Macaca fascicularis SNRNP200 U5 small nuclear ribonucleoprotein 200 kDa helicase

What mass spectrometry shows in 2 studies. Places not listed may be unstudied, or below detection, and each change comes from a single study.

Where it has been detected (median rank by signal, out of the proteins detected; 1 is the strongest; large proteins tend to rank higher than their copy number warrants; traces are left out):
- cerebral cortex	#1200 of 5300 (1 study)
- spinal cord	#1500 of 5200 (1 study)
- liver	#2200 of 4300 (1 study)